## Os06g0719600 Os06g0719600 protein in Oryza sativa

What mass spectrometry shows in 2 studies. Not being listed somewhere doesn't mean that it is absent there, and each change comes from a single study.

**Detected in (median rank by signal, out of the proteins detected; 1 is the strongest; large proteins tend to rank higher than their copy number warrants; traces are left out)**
* shoot [#680 of 4300 (1 study)]
* shoot (Oryza sativa with Rhizoctonia solani) [#760 of 4300 (1 study)]
* cultured cells [#710 of 1900 (1 study)]

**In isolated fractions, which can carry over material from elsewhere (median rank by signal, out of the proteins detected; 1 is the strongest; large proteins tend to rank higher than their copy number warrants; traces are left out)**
* shoot, extracellular vesicles [#1100 of 3900 (1 study)]